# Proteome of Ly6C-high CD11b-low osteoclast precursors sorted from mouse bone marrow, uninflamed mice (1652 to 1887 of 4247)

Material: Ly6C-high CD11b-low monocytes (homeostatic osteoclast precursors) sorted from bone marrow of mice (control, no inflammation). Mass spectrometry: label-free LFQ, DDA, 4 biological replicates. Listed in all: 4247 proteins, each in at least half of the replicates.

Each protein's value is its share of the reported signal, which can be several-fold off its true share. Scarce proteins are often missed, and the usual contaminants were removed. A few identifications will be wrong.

1652. Arf6, ADP-ribosylation factor 6 [58 ppm]
1653. Pbrm1, Protein polybromo-1 [57 ppm]
1654. Itga5, Integrin alpha-5 [57 ppm]
1655. Rnaseh2c, Ribonuclease H2 subunit C [57 ppm]
1656. Galk1, Galactokinase [57 ppm]
1657. Hells, Lymphocyte-specific helicase [57 ppm]
1658. Myo5a, Unconventional myosin-Va [57 ppm]
1659. Cul3, Cullin-3 [57 ppm]
1660. Pla2g4a, Cytosolic phospholipase A2 [57 ppm]
1661. Atp13a1, Endoplasmic reticulum transmembrane helix translocase [57 ppm]
1662. Gng12, Guanine nucleotide-binding protein G(I)/G(S)/G(O) subunit gamma-12 [57 ppm]
1663. Skic8, Superkiller complex protein 8 [57 ppm]
1664. Tbca, Tubulin-specific chaperone A [57 ppm]
1665. Pes1, Pescadillo homolog [57 ppm]
1666. Wasf2, Actin-binding protein WASF2 [57 ppm]
1667. Psmd9, 26S proteasome non-ATPase regulatory subunit 9 [57 ppm]
1668. Thoc2, THO complex subunit 2 [57 ppm]
1669. Znf207, BUB3-interacting and GLEBS motif-containing protein ZNF207 [57 ppm]
1670. Spr, Sepiapterin reductase [57 ppm]
1671. Pmpca, Mitochondrial-processing peptidase subunit alpha [56 ppm]
1672. Cc2d1b, Coiled-coil and C2 domain-containing protein 1B [56 ppm]
1673. Ubap2, Ubiquitin-associated protein 2 [56 ppm]
1674. Cdkn2aip, CDKN2A-interacting protein [56 ppm]
1675. Ccdc50, Coiled-coil domain-containing protein 50 [56 ppm]
1676. Aco1, Cytoplasmic aconitate hydratase [56 ppm]
1677. Pclaf, PCNA-associated factor [56 ppm]
1678. Dnpep, Aspartyl aminopeptidase [56 ppm]
1679. Septin6, Septin-6 [56 ppm]
1680. Seh1l, Nucleoporin SEH1 [56 ppm]
1681. Papss1, Bifunctional 3'-phosphoadenosine 5'-phosphosulfate synthase 1 [56 ppm]
1682. Fkbp8, Peptidyl-prolyl cis-trans isomerase FKBP8 [56 ppm]
1683. Ndufs3, NADH dehydrogenase [ubiquinone] iron-sulfur protein 3, mitochondrial [56 ppm]
1684. Nhp2, H/ACA ribonucleoprotein complex subunit 2 [56 ppm]
1685. Acaca, Acetyl-CoA carboxylase 1 [56 ppm]
1686. Usp39, Ubiquitin carboxyl-terminal hydrolase 39 [56 ppm]
1687. Lsm8, U6 snRNA-associated Sm-like protein LSm8 [56 ppm]
1688. Ppp6r3, Serine/threonine-protein phosphatase 6 regulatory subunit 3 [56 ppm]
1689. Acox3, Peroxisomal acyl-coenzyme A oxidase 3 [56 ppm]
1690. Flot1, Flotillin-1 [56 ppm]
1691. Hspbp1, Hsp70-binding protein 1 [56 ppm]
1692. Cops3, COP9 signalosome complex subunit 3 [56 ppm]
1693. Trim25, E3 ubiquitin/ISG15 ligase TRIM25 [56 ppm]
1694. Card9, Caspase recruitment domain-containing protein 9 [56 ppm]
1695. Anxa4, Annexin A4 [55 ppm]
1696. Zcchc8, Zinc finger CCHC domain-containing protein 8 [55 ppm]
1697. Vsir, V-type immunoglobulin domain-containing suppressor of T-cell activation [55 ppm]
1698. Yy1, Transcriptional repressor protein YY1 [55 ppm]
1699. Snrpb2, U2 small nuclear ribonucleoprotein B'' [55 ppm]
1700. Ogfr, Opioid growth factor receptor [55 ppm]
1701. Map7d1, MAP7 domain-containing protein 1 [55 ppm]
1702. Hpse, Heparanase [55 ppm]
1703. Rnaseh2b, Ribonuclease H2 subunit B [55 ppm]
1704. Dhrs4, Dehydrogenase/reductase SDR family member 4 [55 ppm]
1705. Atad3a, ATPase family AAA domain-containing protein 3A [55 ppm]
1706. Drg1, Developmentally-regulated GTP-binding protein 1 [55 ppm]
1707. Stat6, Signal transducer and transcription activator 6 [55 ppm]
1708. Arhgef7, Rho guanine nucleotide exchange factor 7 [55 ppm]
1709. Map4k1, Mitogen-activated protein kinase kinase kinase kinase 1 [55 ppm]
1710. Gtpbp4, GTP-binding protein 4 [54 ppm]
1711. Arfip1, Arfaptin-1 [54 ppm]
1712. Prex1, Phosphatidylinositol 3,4,5-trisphosphate-dependent Rac exchanger 1 protein [54 ppm]
1713. Cnpy2, Protein canopy homolog 2 [54 ppm]
1714. Ndufa5, NADH dehydrogenase [ubiquinone] 1 alpha subcomplex subunit 5 [54 ppm]
1715. Ndufs5, NADH dehydrogenase [ubiquinone] iron-sulfur protein 5 [54 ppm]
1716. Kif4, Chromosome-associated kinesin KIF4 [54 ppm]
1717. Pum3, Pumilio homolog 3 [54 ppm]
1718. Emc8, ER membrane protein complex subunit 8 [54 ppm]
1719. Adpgk, ADP-dependent glucokinase [54 ppm]
1720. Qdpr, Dihydropteridine reductase [54 ppm]
1721. Ctps2, CTP synthase 2 [54 ppm]
1722. Got1, Aspartate aminotransferase, cytoplasmic [54 ppm]
1723. Taf15, TAF15 RNA polymerase II, TATA box binding protein (TBP)-associated factor [54 ppm]
1724. Atp6v1d, V-type proton ATPase subunit D [54 ppm]
1725. Rbm10, RNA-binding protein 10 [54 ppm]
1726. Adk, Adenosine kinase [54 ppm]
1727. Srpk1, SRSF protein kinase 1 [54 ppm]
1728. Smpd4, Sphingomyelin phosphodiesterase 4 [54 ppm]
1729. Sec23a, Protein transport protein Sec23A [53 ppm]
1730. Herc4, Probable E3 ubiquitin-protein ligase HERC4 [53 ppm]
1731. Pqbp1, Polyglutamine-binding protein 1 [53 ppm]
1732. Bcas2, Pre-mRNA-splicing factor SPF27 [53 ppm]
1733. Fmr1, Fragile X messenger ribonucleoprotein 1 [53 ppm]
1734. Morc3, MORC family CW-type zinc finger protein 3 [53 ppm]
1735. Gak, Cyclin-G-associated kinase [53 ppm]
1736. Tmem214, Transmembrane protein 214 [53 ppm]
1737. Syne2, Nesprin-2 [53 ppm]
1738. Napsa, Napsin-A [53 ppm]
1739. Plpbp, Pyridoxal phosphate homeostasis protein [53 ppm]
1740. Ubqln2, Ubiquilin-2 [53 ppm]
1741. Emilin2, EMILIN-2 [53 ppm]
1742. Vps26a, Vacuolar protein sorting-associated protein 26A [53 ppm]
1743. Oxsr1, Serine/threonine-protein kinase OSR1 [53 ppm]
1744. Plekho2, Pleckstrin homology domain-containing family O member 2 [52 ppm]
1745. Dipk1c, Divergent protein kinase domain 1C [52 ppm, detected in 3 of 4]
1746. Ppp1r18, Phostensin [52 ppm]
1747. Ppp2r1b, Serine/threonine-protein phosphatase 2A 65 kDa regulatory subunit A beta isoform [52 ppm]
1748. Tns3, Tensin-3 [52 ppm]
1749. Ago2, Protein argonaute-2 [52 ppm]
1750. Wdr43, WD repeat-containing protein 43 [52 ppm]
1751. Cdk6, Cyclin-dependent kinase 6 [52 ppm]
1752. Naxd, ATP-dependent (S)-NAD(P)H-hydrate dehydratase [52 ppm]
1753. Creg1, Protein CREG1 [51 ppm]
1754. Sh3glb1, Endophilin-B1 [51 ppm]
1755. Cryzl1, Quinone oxidoreductase-like protein 1 [51 ppm]
1756. Ifi207, Interferon activated gene 207 [51 ppm]
1757. Prpsap1, Phosphoribosyl pyrophosphate synthase-associated protein 1 [51 ppm]
1758. Myadm, Myeloid-associated differentiation marker [51 ppm]
1759. Akt1, RAC-alpha serine/threonine-protein kinase [51 ppm]
1760. Uchl3/Uchl4, Ubiquitin carboxyl-terminal hydrolase isozyme L3 [51 ppm]
1761. Lactb, Serine beta-lactamase-like protein LACTB, mitochondrial [51 ppm]
1762. Sdhc, Succinate dehydrogenase cytochrome b560 subunit, mitochondrial [51 ppm]
1763. Wdr12, Ribosome biogenesis protein WDR12 [51 ppm]
1764. Sorl1, Sortilin-related receptor [51 ppm]
1765. Mbd3, Methyl-CpG-binding domain protein 3 [51 ppm]
1766. Trmt2a, tRNA (uracil-5-)-methyltransferase homolog A [51 ppm]
1767. Atad2, ATPase family AAA domain-containing protein 2 [51 ppm]
1768. Arid3a, AT-rich interactive domain-containing protein 3A [51 ppm]
1769. Apeh, Acylamino-acid-releasing enzyme [51 ppm]
1770. Rttn, Rotatin [50 ppm]
1771. Abcb7, Iron-sulfur clusters transporter ABCB7, mitochondrial [50 ppm]
1772. Pstpip2, Proline-serine-threonine phosphatase-interacting protein 2 [50 ppm]
1773. Dtymk, Thymidylate kinase [50 ppm]
1774. Crocc2, Ciliary rootlet coiled-coil protein 2 [50 ppm]
1775. Ptk2b, Protein-tyrosine kinase 2-beta [50 ppm]
1776. Dhrs7, Dehydrogenase/reductase SDR family member 7 [50 ppm]
1777. Palm, Paralemmin-1 [50 ppm]
1778. Thop1, Thimet oligopeptidase [50 ppm]
1779. Lsm14a, Protein LSM14 homolog A [50 ppm]
1780. Rock1, Rho-associated protein kinase 1 [50 ppm]
1781. Atad2b, ATPase family, AAA domain containing 2B [50 ppm]
1782. Tmed3, Transmembrane emp24 domain-containing protein 3 [50 ppm]
1783. Mrpl12, Large ribosomal subunit protein bL12m [50 ppm]
1784. Nceh1, Neutral cholesterol ester hydrolase 1 [50 ppm]
1785. Ints7, Integrator complex subunit 7 [50 ppm]
1786. Dis3, Exosome complex exonuclease RRP44 [50 ppm]
1787. Gabpa, GA-binding protein alpha chain [49 ppm]
1788. Rer1, Protein RER1 [49 ppm]
1789. Irgm1, Immunity-related GTPase family M protein 1 [49 ppm]
1790. Colgalt1, Procollagen galactosyltransferase 1 [49 ppm]
1791. Slfn9, Schlafen family member 9 [49 ppm]
1792. Irak4, Interleukin-1 receptor-associated kinase 4 [49 ppm]
1793. Trafd1, TRAF-type zinc finger domain-containing protein 1 [49 ppm]
1794. Cbx1, Chromobox protein homolog 1 [49 ppm]
1795. Kpna4, Importin subunit alpha-3 [49 ppm]
1796. Pafah1b2, Platelet-activating factor acetylhydrolase IB subunit alpha2 [49 ppm]
1797. Pbdc1, Protein PBDC1 [49 ppm]
1798. Tspan14, Tetraspanin-14 [49 ppm]
1799. Tbl2, Transducin beta-like protein 2 [49 ppm]
1800. Abhd12, Lysophosphatidylserine lipase ABHD12 [49 ppm]
1801. Asl, Argininosuccinate lyase [48 ppm]
1802. Ubxn1, UBX domain-containing protein 1 [48 ppm]
1803. Vac14, Protein VAC14 homolog [48 ppm]
1804. Gmppb, Mannose-1-phosphate guanylyltransferase catalytic subunit beta [48 ppm]
1805. Opa1, Dynamin-like GTPase OPA1, mitochondrial [48 ppm]
1806. Shc1, SHC-transforming protein 1 [48 ppm]
1807. Ccdc12, Coiled-coil domain-containing protein 12 [48 ppm]
1808. Cngb1, Cyclic nucleotide-gated channel beta-1 [48 ppm, detected in 3 of 4]
1809. Sgta, Small glutamine-rich tetratricopeptide repeat-containing protein alpha [48 ppm]
1810. Aldh3b1, Aldehyde dehydrogenase family 3 member B1 [48 ppm]
1811. Gar1, H/ACA ribonucleoprotein complex subunit 1 [48 ppm]
1812. Runx1, Runt-related transcription factor 1 [48 ppm]
1813. Asrgl1, Isoaspartyl peptidase/L-asparaginase [48 ppm]
1814. Ap3m1, AP-3 complex subunit mu-1 [48 ppm]
1815. Pum2, Pumilio homolog 2 [48 ppm]
1816. Washc2, WASH complex subunit 2 [48 ppm]
1817. Trio, Triple functional domain protein [48 ppm]
1818. Acat2, Acetyl-CoA acetyltransferase, cytosolic [47 ppm]
1819. Arglu1, Arginine and glutamate-rich protein 1 [47 ppm]
1820. Arfgap2, ADP-ribosylation factor GTPase-activating protein 2 [47 ppm]
1821. Txlna, Alpha-taxilin [47 ppm]
1822. Gnb1, Guanine nucleotide-binding protein G(I)/G(S)/G(T) subunit beta-1 [47 ppm]
1823. Arhgap4, Rho GTPase activating protein 4 [47 ppm]
1824. Adnp, Activity-dependent neuroprotector homeobox protein [47 ppm]
1825. Pold3, DNA polymerase delta subunit 3 [47 ppm]
1826. Dido1, Death-inducer obliterator 1 [47 ppm]
1827. Cisd1, CDGSH iron-sulfur domain-containing protein 1 [47 ppm]
1828. Rrp1b, Ribosomal RNA processing protein 1 homolog B [47 ppm]
1829. Mrto4, mRNA turnover protein 4 homolog [47 ppm]
1830. Rab5b, Ras-related protein Rab-5B [47 ppm]
1831. Ddt, D-dopachrome decarboxylase [47 ppm]
1832. Evi2b, Protein EVI2B [47 ppm]
1833. Clptm1, Putative lipid scramblase CLPTM1 [47 ppm]
1834. Gmpr2, GMP reductase 2 [47 ppm]
1835. Cyb5a, Cytochrome b5 [47 ppm]
1836. Mecr, Enoyl-[acyl-carrier-protein] reductase, mitochondrial [46 ppm]
1837. Slirp, SRA stem-loop-interacting RNA-binding protein, mitochondrial [46 ppm]
1838. Rtf2, Replication termination factor 2 [46 ppm]
1839. Pgm3, Phosphoacetylglucosamine mutase [46 ppm]
1840. Map2k2, Dual specificity mitogen-activated protein kinase kinase 2 [46 ppm]
1841. Csf1r, Macrophage colony-stimulating factor 1 receptor [46 ppm]
1842. Csnk1a1, Casein kinase I isoform alpha [46 ppm]
1843. Ptp4a2, Protein tyrosine phosphatase type IVA 2 [46 ppm]
1844. Bax, Apoptosis regulator BAX [46 ppm]
1845. Ppp2r5a, Serine/threonine-protein phosphatase 2A 56 kDa regulatory subunit alpha isoform [46 ppm]
1846. Psph, Phosphoserine phosphatase [46 ppm]
1847. Hdgfl2, Hepatoma-derived growth factor-related protein 2 [46 ppm]
1848. Acp1, Low molecular weight phosphotyrosine protein phosphatase [46 ppm]
1849. Rab21, Ras-related protein Rab-21 [46 ppm]
1850. Metap1, Methionine aminopeptidase 1 [46 ppm]
1851. Dctn3, Dynactin subunit 3 [46 ppm]
1852. Srpra, Signal recognition particle receptor subunit alpha [46 ppm]
1853. Cox17, Cytochrome c oxidase copper chaperone [45 ppm]
1854. Scamp3, Secretory carrier-associated membrane protein 3 [45 ppm]
1855. Rnmt, mRNA cap guanine-N(7) methyltransferase [45 ppm]
1856. Naa40, N-alpha-acetyltransferase 40 [45 ppm]
1857. Ndufb3, NADH dehydrogenase [ubiquinone] 1 beta subcomplex subunit 3 [45 ppm]
1858. Incenp, Inner centromere protein [45 ppm]
1859. Amdhd2, N-acetylglucosamine-6-phosphate deacetylase [45 ppm]
1860. Ppp1r8, Nuclear inhibitor of protein phosphatase 1 [45 ppm]
1861. Ykt6, Synaptobrevin homolog YKT6 [45 ppm]
1862. Smap2, Stromal membrane-associated protein 2 [45 ppm]
1863. Eloa, Elongin-A [45 ppm]
1864. Dpp9, Dipeptidyl peptidase 9 [45 ppm]
1865. Pstpip1, Proline-serine-threonine phosphatase-interacting protein 1 [45 ppm]
1866. Ppp1cb, Serine/threonine-protein phosphatase PP1-beta catalytic subunit [45 ppm]
1867. Hmbs, Porphobilinogen deaminase [45 ppm]
1868. Vps4a, Vacuolar protein sorting-associated protein 4A [45 ppm]
1869. Aurkb, Aurora kinase B [44 ppm]
1870. Pdcl3, Phosducin-like protein 3 [44 ppm]
1871. Purb, Transcriptional regulator protein Pur-beta [44 ppm]
1872. Dok3, Docking protein 3 [44 ppm]
1873. Bpnt1, 3'(2'),5'-bisphosphate nucleotidase 1 [44 ppm]
1874. Sf3b6, Splicing factor 3B subunit 6 [44 ppm]
1875. Fli1, Friend leukemia integration 1 transcription factor [44 ppm]
1876. Rheb, GTP-binding protein Rheb [44 ppm]
1877. Htra2, Serine protease HTRA2, mitochondrial [44 ppm]
1878. Ppat, Amidophosphoribosyltransferase [44 ppm]
1879. Rassf2, Ras association domain-containing protein 2 [44 ppm]
1880. Stx8, Syntaxin-8 [44 ppm]
1881. Stk11ip, Serine/threonine-protein kinase 11-interacting protein [44 ppm]
1882. Urod, Uroporphyrinogen decarboxylase [44 ppm]
1883. Necap2, Adaptin ear-binding coat-associated protein 2 [44 ppm]
1884. Tpd52l2, Tumor protein D54 [44 ppm]
1885. Brat1, Integrator complex assembly factor BRAT1 [44 ppm]
1886. Sun1, SUN domain-containing protein 1 [44 ppm]
1887. Tubb2a/Tubb2b, Tubulin beta-2A chain [44 ppm]